**Kynurenic acid (entries 1 to 154 of 309)**

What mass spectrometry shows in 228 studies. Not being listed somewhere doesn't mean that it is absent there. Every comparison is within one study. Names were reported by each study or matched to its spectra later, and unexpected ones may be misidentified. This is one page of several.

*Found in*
  blood plasma (Homo sapiens)	35 studies
  blood serum (Mus musculus)	17 studies
  urine (Homo sapiens)	15 studies
  blood serum (Homo sapiens)	13 studies
  blood plasma (Mus musculus)	13 studies
  feces (Homo sapiens)	10 studies
  feces (Mus musculus)	8 studies
  cecal contents (Mus musculus)	8 studies
  liver (Mus musculus)	8 studies
  kidney (Mus musculus)	6 studies
  blood plasma (Rattus norvegicus)	5 studies
  K562 cells (Homo sapiens)	4 studies
  lung (Mus musculus)	4 studies
  feces (microbial community with Homo sapiens)	4 studies
  left ventricle (Homo sapiens)	3 studies
  heart (Mus musculus)	3 studies
  blood serum (Canis lupus familiaris)	2 studies
  feces (Ceratotherium simum simum)	2 studies
  breast cancer cell lines (Homo sapiens)	2 studies
  kidney cancer cell lines (Homo sapiens)	2 studies
  liver cancer cell lines (Homo sapiens)	2 studies
  prostate cancer cell lines (Homo sapiens)	2 studies
  blood (Homo sapiens)	2 studies
  liver (Homo sapiens)	2 studies
  right ventricle (Homo sapiens)	2 studies
  placenta (Mus musculus)	2 studies
  urine (Mus musculus)	2 studies
  urine (Mus musculus with Clostridium sporogenes)	2 studies
  cecum (Mus musculus)	2 studies
  colon contents (Mus musculus)	2 studies
  liver (Rattus norvegicus)	2 studies
  right ventricle (Rattus norvegicus)	2 studies
  cultured cells (Saccharomyces cerevisiae)	2 studies
  eggs (Aedes albopictus)	1 study
  whole animal (Aphaenogaster picea)	1 study
  cultured cells (Bacteria)	1 study
  leaf (Beta vulgaris)	1 study
  edible part (Beta vulgaris)	1 study
  ground meat (Bos taurus)	1 study
  uterine fluid (Bos taurus)	1 study
  cultured cells (Burkholderia thailandensis)	1 study
  MDCK cells (Canis lupus familiaris)	1 study
  blood plasma (Canis lupus familiaris)	1 study
  milk (Capra hircus)	1 study
  hemolymph (Cherax tenuimanus)	1 study
  larva (Danio rerio)	1 study
  embryo (Danio rerio)	1 study
  liver (Danio rerio)	1 study
  blood serum (Diceros bicornis)	1 study
  head (Drosophila melanogaster)	1 study
  edible part (Fragaria x ananassa)	1 study
  cultured cells (Fusobacterium nucleatum)	1 study
  autonomic ganglia cancer cell lines (Homo sapiens)	1 study
  biliary tract cancer cell lines (Homo sapiens)	1 study
  bone cancer cell lines (Homo sapiens)	1 study
  central nervous system cancer cell lines (Homo sapiens)	1 study
  endometrium cancer cell lines (Homo sapiens)	1 study
  haematopoietic and lymphoid cancer cell lines (Homo sapiens)	1 study
  large intestine cancer cell lines (Homo sapiens)	1 study
  lung cancer cell lines (Homo sapiens)	1 study
  esophagus cancer cell lines (Homo sapiens)	1 study
  ovary cancer cell lines (Homo sapiens)	1 study
  pancreas cancer cell lines (Homo sapiens)	1 study
  pleura cancer cell lines (Homo sapiens)	1 study
  salivary gland cancer cell lines (Homo sapiens)	1 study
  skin cancer cell lines (Homo sapiens)	1 study
  soft tissue cancer cell lines (Homo sapiens)	1 study
  stomach cancer cell lines (Homo sapiens)	1 study
  thyroid cancer cells (Homo sapiens)	1 study
  upper aerodigestive tract cancer cell lines (Homo sapiens)	1 study
  urinary tract cancer cells (Homo sapiens)	1 study
  sputum (Homo sapiens)	1 study
  pancreatic cyst fluid (Homo sapiens)	1 study
  BeWo cells (Homo sapiens)	1 study
  prostate (Homo sapiens)	1 study
  breast milk (Homo sapiens)	1 study
  B-cell ALL cell lines (Homo sapiens)	1 study
  Ewing sarcoma cell lines (Homo sapiens)	1 study
  T-cell lymphoma cell lines (Homo sapiens)	1 study
  bile duct cancer cell lines (Homo sapiens)	1 study
  chondrosarcoma cell lines (Homo sapiens)	1 study
  colorectal cancer cell lines (Homo sapiens)	1 study
  endometrial cancer cell lines (Homo sapiens)	1 study
  esophageal cancer cell lines (Homo sapiens)	1 study
  glioma cells (Homo sapiens)	1 study
  NSCLC cell lines (Homo sapiens)	1 study
  small cell lung cancer cells (Homo sapiens)	1 study
  Burkitt lymphoma cell lines (Homo sapiens)	1 study
  diffuse large B-cell lymphoma cell lines (Homo sapiens)	1 study
  Hodgkin lymphoma cell lines (Homo sapiens)	1 study
  medulloblastoma cell lines (Homo sapiens)	1 study
  melanoma cell lines (Homo sapiens)	1 study
  mesothelioma cell lines (Homo sapiens)	1 study
  multiple myeloma cells (Homo sapiens)	1 study
  neuroblastoma cell lines (Homo sapiens)	1 study
  osteosarcoma cell lines (Homo sapiens)	1 study
  ovarian cancer cell lines (Homo sapiens)	1 study
  pancreatic cancer cell lines (Homo sapiens)	1 study
  cord blood plasma (Homo sapiens)	1 study
  blood serum (Homo sapiens with Plasmodium falciparum)	1 study
  fibroblasts (Homo sapiens)	1 study
  jejunum lumen (Homo sapiens)	1 study
  HOG cells (Homo sapiens)	1 study
  intestinal lumen (Homo sapiens)	1 study
  stool (Homo sapiens)	1 study
  thyroid (Homo sapiens)	1 study
  UOK262 cells (Homo sapiens)	1 study
  amniotic fluid (Homo sapiens)	1 study
  prostate tumor xenograft (Homo sapiens with Mus musculus)	1 study
  cerebrospinal fluid (Homo sapiens)	1 study
  feces (Homo sapiens with Campylobacter)	1 study
  primary tumor (Homo sapiens)	1 study
  metastatic tumor (Homo sapiens)	1 study
  glioblastoma cells (Homo sapiens)	1 study
  BT-474 cells (Homo sapiens)	1 study
  BT-549 cells (Homo sapiens)	1 study
  A549 cells (Homo sapiens)	1 study
  MIA PaCa-2 cells (Homo sapiens)	1 study
  vitreous humor (Homo sapiens)	1 study
  A-498 cells (Homo sapiens)	1 study
  UMRC-2 cells (Homo sapiens)	1 study
  UMRC-6 cells (Homo sapiens)	1 study
  clear cell renal cell carcinoma (Homo sapiens)	1 study
  kidney (Homo sapiens)	1 study
  right atrium (Homo sapiens)	1 study
  liver (Macaca fascicularis)	1 study
  blood serum (Macaca fascicularis)	1 study
  hepatic portal vein serum (Macaca fascicularis)	1 study
  blood plasma (Macaca mulatta)	1 study
  apple cider (Malus domestica)	1 study
  ground meat (Meleagris gallopavo)	1 study
  mouse samples (Mus musculus)	1 study
  bone marrow (Mus musculus)	1 study
  hypothalamus (Mus musculus)	1 study
  nucleus accumbens (Mus musculus)	1 study
  cecal contents (Mus musculus with Clostridioides difficile)	1 study
  kidney cortex (Mus musculus)	1 study
  cecal contents (Mus musculus with Clostridium sporogenes)	1 study
  feces (Mus musculus with Clostridium sporogenes)	1 study
  cecal contents (Mus musculus with Bacteroides thetaiotaomicron with Collinsella aerofaciens with Eubacterium rectale with Parabacteroides distasonis with Edwardsiella tarda)	1 study
  cecal contents (Mus musculus with Bacteroides thetaiotaomicron with Collinsella aerofaciens with Eubacterium rectale with Parabacteroides distasonis with Edwardsiella tarda with Clostridium sporogenes)	1 study
  feces (Mus musculus with Bacteroides thetaiotaomicron with Collinsella aerofaciens with Eubacterium rectale with Parabacteroides distasonis with Edwardsiella tarda)	1 study
  feces (Mus musculus with Bacteroides thetaiotaomicron with Collinsella aerofaciens with Eubacterium rectale with Parabacteroides distasonis with Edwardsiella tarda with Clostridium sporogenes)	1 study
  blood serum (Mus musculus with Bacteroides thetaiotaomicron with Collinsella aerofaciens with Eubacterium rectale with Parabacteroides distasonis with Edwardsiella tarda)	1 study
  blood serum (Mus musculus with Bacteroides thetaiotaomicron with Collinsella aerofaciens with Eubacterium rectale with Parabacteroides distasonis with Edwardsiella tarda with Clostridium sporogenes)	1 study
  blood serum (Mus musculus with Bacteroides thetaiotaomicron)	1 study
  blood serum (Mus musculus with Clostridium sporogenes)	1 study
  blood serum (Mus musculus with Citrobacter portucalensis)	1 study
  urine (Mus musculus with Bacteroides thetaiotaomicron with Collinsella aerofaciens with Eubacterium rectale with Parabacteroides distasonis with Edwardsiella tarda)	1 study
  urine (Mus musculus with Bacteroides thetaiotaomicron with Collinsella aerofaciens with Eubacterium rectale with Parabacteroides distasonis with Edwardsiella tarda with Clostridium sporogenes)	1 study
  urine (Mus musculus with Bacteroides thetaiotaomicron)	1 study
  urine (Mus musculus with Citrobacter portucalensis)	1 study
  urine (Mus musculus with Anaerostipes sp.)	1 study
  blood serum (Mus musculus with Anaerostipes sp.)	1 study